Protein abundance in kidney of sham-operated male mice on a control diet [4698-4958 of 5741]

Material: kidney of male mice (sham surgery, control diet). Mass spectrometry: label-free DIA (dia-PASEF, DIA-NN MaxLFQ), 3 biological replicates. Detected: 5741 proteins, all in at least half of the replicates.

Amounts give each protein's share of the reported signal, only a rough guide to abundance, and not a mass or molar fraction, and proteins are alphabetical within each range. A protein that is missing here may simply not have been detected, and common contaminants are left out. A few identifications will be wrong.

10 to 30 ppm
gene	accession	protein name
Abcb9	Q9JJ59	ABC-type oligopeptide transporter ABCB9
Abhd10	Q6PE15	Palmitoyl-protein thioesterase ABHD10, mitochondrial
Adam9	Q61072	Disintegrin and metalloproteinase domain-containing protein 9
Adprh	P54923	ADP-ribosylhydrolase ARH1
Afap1l2	Q5DTU0	Actin filament-associated protein 1-like 2
Aktip	Q64362	AKT-interacting protein
Anapc5	Q8BTZ4	Anaphase-promoting complex subunit 5
Anxa9	Q9JHQ0	Annexin A9
Aplp2	Q06335	Amyloid beta precursor like protein 2
Arhgap26	Q6ZQ82	Rho GTPase-activating protein 26
Arhgef15	Q5FWH6	Rho guanine nucleotide exchange factor 15
Arhgef40	Q3UPH7	Rho guanine nucleotide exchange factor 40
Arhgef6	Q8K4I3	Rho guanine nucleotide exchange factor 6
Arl6ip6	Q8BH07	ADP-ribosylation factor-like protein 6-interacting protein 6
Atg2a	Q6P4T0	Autophagy-related protein 2 homolog A
Atg9a	Q68FE2	Autophagy-related protein 9A
Atp13a3	Q5XF89	Polyamine-transporting ATPase 13A3
Bbs1	Q3V3N7	BBSome complex member BBS1
Bbs7	Q8K2G4	BBSome complex member BBS7
Bcas3	Q8CCN5	BCAS3 microtubule associated cell migration factor
Bcl2l1	Q64373	Bcl-2-like protein 1
Brd2	Q7JJ13	Bromodomain-containing protein 2
Brd4	Q9ESU6	Bromodomain-containing protein 4
Bst1	Q64277	ADP-ribosyl cyclase/cyclic ADP-ribose hydrolase 2
Bud31	Q6PGH1	Protein BUD31 homolog
Cant1	Q8VCF1	Soluble calcium-activated nucleotidase 1
Ccser2	Q3UHI0	Serine-rich coiled-coil domain-containing protein 2
Cep68	Q8C0D9	Centrosomal protein of 68 kDa
Ckm	P07310	Creatine kinase M-type
Clec3b	P43025	Tetranectin
Cobl	Q5NBX1	Protein cordon-bleu
Cog6	Q8R3I3	Conserved oligomeric Golgi complex subunit 6
Commd6	Q3V4B5	COMM domain-containing protein 6
Cpb2	Q9JHH6	Carboxypeptidase B2
Crbn	Q8C7D2	Protein cereblon
Creld2	Q9CYA0	Protein disulfide isomerase Creld2
Crls1	Q80ZM8	Cardiolipin synthase (CMP-forming)
Cttnbp2nl	Q99LJ0	CTTNBP2 N-terminal-like protein
Ctu2	Q3U308	Cytoplasmic tRNA 2-thiolation protein 2
Cxxc1	Q9CWW7	CXXC-type zinc finger protein 1
Cyth1	Q9QX11	Cytohesin-1
Daam1	Q8BPM0	Disheveled-associated activator of morphogenesis 1
Dalrd3	Q6PJN8	DALR anticodon-binding domain-containing protein 3
Dbr1	Q923B1	Lariat debranching enzyme
Dcaf1	Q80TR8	DDB1- and CUL4-associated factor 1
Dda1	Q9D9Z5	DET1- and DDB1-associated protein 1
Dusp28	Q8BTR5	Dual specificity phosphatase 28
Dynlrb1	P62627	Dynein light chain roadblock-type 1
Edc4	Q3UJB9	Enhancer of mRNA-decapping protein 4
Efnb1	P52795	Ephrin-B1
Egln1	Q91YE3	Egl nine homolog 1
Ehbp1l1	Q99MS7	EH domain-binding protein 1-like protein 1
Emx1/Emx2	Q04742	Homeobox protein EMX1
Eno3	P21550	Beta-enolase
Enpp5	Q9EQG7	Ectonucleotide pyrophosphatase/phosphodiesterase family member 5
Entpd2	O55026	Ectonucleoside triphosphate diphosphohydrolase 2
Epg5	Q80TA9	Ectopic P granules protein 5 homolog
Ergic2	Q9CR89	Endoplasmic reticulum-Golgi intermediate compartment protein 2
Etnk1	Q9D4V0	Ethanolamine kinase 1
Fads1	Q920L1	Acyl-CoA (8-3)-desaturase
Fads2	Q9Z0R9	Acyl-CoA 6-desaturase
Fads3	Q9JJE7	Fatty acid desaturase 3
Fam177a1	Q8BR63	Protein FAM177A1
Fam185a	Q7TPD2	Protein FAM185A
Fam241b	Q9D882	Protein FAM241B
Fam50a	Q9WV03	Protein FAM50A
Fem1b	Q9Z2G0	Protein fem-1 homolog B
Filip1l	Q6P6L0	Filamin A-interacting protein 1-like
Fmnl2	A2APV2	Formin-like protein 2
Furin	P23188	Furin
Gab1	Q9QYY0	GRB2-associated-binding protein 1
Gale	Q8R059	UDP-glucose 4-epimerase
Gatad2a	Q8CHY6	Transcriptional repressor p66 alpha
Golm2	Q6P2L7	Protein GOLM2
Gpkow	Q56A08	G-patch domain and KOW motifs-containing protein
Grk2	Q99MK8	Beta-adrenergic receptor kinase 1
Grn	P28798	Progranulin
Gstm7	Q80W21	Glutathione S-transferase Mu 7
Gtf3c5	Q8R2T8	General transcription factor 3C polypeptide 5
Gtpbp3	Q923K4	5-taurinomethyluridine-[tRNA] synthase subunit GTPB3, mitochondrial
Gtpbp4	Q99ME9	GTP-binding protein 4
Hfe	P70387	Hereditary hemochromatosis protein homolog
Homer3	Q99JP6	Homer protein homolog 3
Hycc2	Q8C729	Hyccin 2
Ifi204	P0DOV2	Interferon-activable protein 204
Ifngr1	P15261	Interferon gamma receptor 1
Inpp1	P49442	Inositol polyphosphate 1-phosphatase
Ints10	Q8K2A7	Integrator complex subunit 10
Ints9	Q8K114	Integrator complex subunit 9
Irf2bp1	Q8R3Y8	Interferon regulatory factor 2-binding protein 1
Itfg2	Q91WI7	KICSTOR complex protein ITFG2
Itga9	B8JK39	Integrin alpha-9
Itgb3	O54890	Integrin beta-3
Itpr3	P70227	Inositol 1,4,5-trisphosphate-gated calcium channel ITPR3
Kctd10	Q922M3	BTB/POZ domain-containing adapter for CUL3-mediated RhoA degradation protein 3
Kdm3b	Q6ZPY7	Lysine-specific demethylase 3B
Kiaa0319l	Q8K135	Dyslexia-associated protein KIAA0319-like protein
Kiaa1671	Q8BRV5	Uncharacterized protein KIAA1671
Kif13a	Q9EQW7	Kinesin-like protein KIF13A
Kifap3	P70188	Kinesin-associated protein 3
Kifc3	O35231	Kinesin-like protein KIFC3
Klhl22	Q99JN2	Kelch-like protein 22
Klhl9	Q6ZPT1	Kelch-like protein 9
Lama2	Q60675	Laminin subunit alpha-2
Lama3	Q61789	Laminin subunit alpha-3
Las1l	A2BE28	Ribosomal biogenesis protein LAS1L
Lemd2	Q6DVA0	LEM domain-containing protein 2
Lemd3	Q9WU40	Inner nuclear membrane protein Man1
Lgals8	Q9JL15	Galectin-8
Lig3	P97386	DNA ligase 3
Lmod1	Q8BVA4	Leiomodin-1
Lrch4	Q921G6	Leucine-rich repeat and calponin homology domain-containing protein 4
Lrrc7	Q80TE7	Leucine-rich repeat-containing protein 7
Ltf	P08071	Lactotransferrin
Lyrm7	Q9DA03	Complex III assembly factor LYRM7
Lztr1	Q9CQ33	Leucine-zipper-like transcriptional regulator 1
Madd	Q80U28	MAP kinase-activating death domain protein
Magi1	Q6RHR9	Membrane-associated guanylate kinase, WW and PDZ domain-containing protein 1
Map2k7	Q8CE90	Dual specificity mitogen-activated protein kinase kinase 7
Map3k15	A2AQW0	Mitogen-activated protein kinase kinase kinase 15
Mcm2	P97310	DNA replication licensing factor MCM2
Mcm4	P49717	DNA replication licensing factor MCM4
Mettl17	Q3U2U7	Ribosome assembly protein METTL17, mitochondrial
Mier1	Q5UAK0	Mesoderm induction early response protein 1
Msh2	P43247	DNA mismatch repair protein Msh2
Msh6	P54276	DNA mismatch repair protein Msh6
Mthfd1l	Q3V3R1	Monofunctional C1-tetrahydrofolate synthase, mitochondrial
Mtmr10	Q7TPM9	Myotubularin-related protein 10
Mtmr11	Q3V1L6	Myotubularin-related protein 11
Mtmr9	Q9Z2D0	Myotubularin-related protein 9
Myl6b	Q8CI43	Myosin light chain 6B
Myo5a	Q99104	Unconventional myosin-Va
Nagpa	Q8BJ48	N-acetylglucosamine-1-phosphodiester alpha-N-acetylglucosaminidase
Nbeal2	Q6ZQA0	Neurobeachin-like protein 2
Nck2	O55033	Cytoplasmic protein NCK2
Ndc1	Q8VCB1	Nucleoporin NDC1
Ndel1	Q9ERR1	Nuclear distribution protein nudE-like 1
Ndst1	Q3UHN9	Bifunctional heparan sulfate N-deacetylase/N-sulfotransferase 1
Nectin1	Q9JKF6	Nectin-1
Nelfcd	Q922L6	Negative elongation factor D
Neo1	P97798	Neogenin
Nipbl	Q6KCD5	Nipped-B-like protein
Nmnat1	Q9EPA7	Nicotinamide/nicotinic acid mononucleotide adenylyltransferase 1
Nmt2	O70311	Glycylpeptide N-tetradecanoyltransferase 2
Nol11	Q8BJW5	Nucleolar protein 11
Nr3c1	P06537	Glucocorticoid receptor
Nt5dc3	Q3UHB1	5'-nucleotidase domain-containing protein 3
Ntmt1	Q8R2U4	N-terminal Xaa-Pro-Lys N-methyltransferase 1
Nup58	Q8R332	Nucleoporin p58/p45
Nup88	Q8CEC0	Nuclear pore complex protein Nup88
Obp1b	A2AEP0	Odorant-binding protein 1b
Ocrl	Q6NVF0	Inositol polyphosphate 5-phosphatase OCRL
Orai1	Q8BWG9	Calcium release-activated calcium channel protein 1
Otud7b	B2RUR8	OTU domain-containing protein 7B
Oxld1	Q9CR10	Oxidoreductase-like domain-containing protein 1
Papln	Q9EPX2	Papilin
Parp9	Q8CAS9	Protein mono-ADP-ribosyltransferase PARP9
Pbrm1	Q8BSQ9	Protein polybromo-1
Pcm1	Q9R0L6	Pericentriolar material 1 protein
Pcnt	P48725	Pericentrin
Pdcd11	Q6NS46	Protein RRP5 homolog
Peak1	Q69Z38	Inactive tyrosine-protein kinase PEAK1
Peds1	Q99LQ7	Plasmanylethanolamine desaturase 1
Pfkfb2	P70265	6-phosphofructo-2-kinase/fructose-2,6-bisphosphatase 2
Phc2	Q9QWH1	Polyhomeotic-like protein 2
Phldb1	Q6PDH0	Pleckstrin homology-like domain family B member 1
Phyhip	Q8K0S0	Phytanoyl-CoA hydroxylase-interacting protein
Piezo1	E2JF22	Piezo-type mechanosensitive ion channel component 1
Pigb	Q9JJQ0	GPI alpha-1,2-mannosyltransferase 3
Pigh	Q5M9N4	Phosphatidylinositol N-acetylglucosaminyltransferase subunit H
Pik3cb	Q8BTI9	Phosphatidylinositol 4,5-bisphosphate 3-kinase catalytic subunit beta isoform
Pkp3	Q9QY23	Plakophilin-3
Plcg1	Q62077	1-phosphatidylinositol 4,5-bisphosphate phosphodiesterase gamma-1
Plekha1	Q8BUL6	Pleckstrin homology domain-containing family A member 1
Plekhm1	Q7TSI1	Pleckstrin homology domain-containing family M member 1
Plpp2	Q9DAX2	Phospholipid phosphatase 2
Plxnd1	Q3UH93	Plexin-D1
Pnpla2	Q8BJ56	Patatin-like phospholipase domain-containing protein 2
Pold1	P52431	DNA polymerase delta catalytic subunit
Porcn	Q9JJJ7	Protein-serine O-palmitoleoyltransferase porcupine
Ppp2r2d	Q925E7	Serine/threonine-protein phosphatase 2A 55 kDa regulatory subunit B delta isoform
Ppwd1	Q8CEC6	Peptidylprolyl isomerase domain and WD repeat-containing protein 1
Prph	P15331	Peripherin
Prpsap1	Q9D0M1	Phosphoribosyl pyrophosphate synthase-associated protein 1
Prrc2a	Q7TSC1	Protein PRRC2A
Ptdss1	Q99LH2	Phosphatidylserine synthase 1
Ptp4a1	Q63739	Protein tyrosine phosphatase type IVA 1
Ptpmt1	Q66GT5	Phosphatidylglycerophosphatase and protein-tyrosine phosphatase 1
Pwp1	Q99LL5	Periodic tryptophan protein 1 homolog
Rab13	Q9DD03	Ras-related protein Rab-13
Ralgapa2	A3KGS3	Ral GTPase-activating protein subunit alpha-2
Rasa2	P58069	Ras GTPase-activating protein 2
Rbfa	Q6P3B9	Putative ribosome-binding factor A, mitochondrial
Rcc1l	Q9CYF5	RCC1-like G exchanging factor-like protein
Rchy1	Q9CR50	RING finger and CHY zinc finger domain-containing protein 1
Reep3	Q99KK1	Receptor expression-enhancing protein 3
Reps2	Q80XA6	RalBP1-associated Eps domain-containing protein 2
Rgl3	Q3UYI5	Ral guanine nucleotide dissociation stimulator-like 3
Rhbdf1	Q6PIX5	Inactive rhomboid protein 1
Ring1	O35730	E3 ubiquitin-protein ligase RING1
Rmdn2	Q8BSE0	Regulator of microtubule dynamics protein 2
Rnf25	Q9QZR0	E3 ubiquitin-protein ligase RNF25
Robo2	Q7TPD3	Roundabout homolog 2
Rpusd4	Q9CWX4	Pseudouridylate synthase RPUSD4, mitochondrial
Saa4	P31532	Serum amyloid A-4 protein
Sap30bp	Q02614	SAP30-binding protein
Sarg	Q8BI29	Specifically androgen-regulated gene protein
Sbf2	E9PXF8	Myotubularin-related protein 13
Scai	Q8C8N2	Protein SCAI
Setd7	Q8VHL1	Histone-lysine N-methyltransferase SETD7
Sh3bp5	Q9Z131	SH3 domain-binding protein 5
Shroom3	Q9QXN0	Protein Shroom3
Sin3a	Q60520	Paired amphipathic helix protein Sin3a
Sin3b	Q62141	Paired amphipathic helix protein Sin3b
Slc1a1	P51906	Excitatory amino acid transporter 3
Slc25a34	A2ADF7	Solute carrier family 25 member 34
Slco2b1	Q8BXB6	Solute carrier organic anion transporter family member 2B1
Snupn	Q80W37	Snurportin-1
Snx13	Q6PHS6	Sorting nexin-13
Sos1	Q62245	Son of sevenless homolog 1
Spns1	Q8R0G7	Protein spinster homolog 1
Steap2	Q8BWB6	Metalloreductase STEAP2
Szt2	A2A9C3	KICSTOR complex protein SZT2
Taok1	Q5F2E8	Serine/threonine-protein kinase TAO1
Tasor	Q69ZR9	Protein TASOR
Tbc1d23	Q8K0F1	TBC1 domain family member 23
Tbc1d5	Q80XQ2	TBC1 domain family member 5
Tbl1xr1	Q8BHJ5	F-box-like/WD repeat-containing protein TBL1XR1
Tcof1	O08784	Treacle protein
Thnsl1	Q8BH55	Threonine synthase-like 1
Thoc7	Q7TMY4	THO complex subunit 7 homolog
Thy1	P01831	Thy-1 membrane glycoprotein
Tk2	Q9R088	Thymidine kinase 2, mitochondrial
Tlcd1	Q99JT6	TLC domain-containing protein 1
Tmem186	Q9CR76	Transmembrane protein 186
Tmem35a	Q9D328	Novel acetylcholine receptor chaperone
Tmem41b	Q8K1A5	Transmembrane protein 41B
Tmem59	Q9QY73	Transmembrane protein 59
Tor1a	Q9ER39	Torsin-1A
Tp53bp2	Q8CG79	Apoptosis-stimulating of p53 protein 2
Tpd52l1	O54818	Tumor protein D53
Tprn	A2AI08	Taperin
Trim3	Q9R1R2	Tripartite motif-containing protein 3
Ttc21b	Q0HA38	Tetratricopeptide repeat protein 21B
Ttc27	Q8CD92	Tetratricopeptide repeat protein 27
Txlng	Q8BHN1	Gamma-taxilin
Ubxn6	Q99PL6	UBX domain-containing protein 6
Ubxn7	Q6P5G6	UBX domain-containing protein 7
Usp25	P57080	Ubiquitin carboxyl-terminal hydrolase 25
Vdr	P48281	Vitamin D3 receptor
Vhl	P40338	von Hippel-Lindau disease tumor suppressor
Vps26c	O35075	Vacuolar protein sorting-associated protein 26C
Wdr24	Q8CFJ9	GATOR2 complex protein WDR24
Wdr33	Q8K4P0	pre-mRNA 3' end processing protein WDR33
Wdr44	Q6NVE8	WD repeat-containing protein 44
Wdr73	Q9CWR1	Integrator complex assembly factor WDR73
Yeats4	Q9CR11	YEATS domain-containing protein 4
Ythdc2	B2RR83	3'-5' RNA helicase YTHDC2
Zc2hc1a	Q8BJH1	Zinc finger C2HC domain-containing protein 1A
Zc3h18	Q0P678	Zinc finger CCCH domain-containing protein 18
Znf787	Q8BIF9	Zinc finger protein 787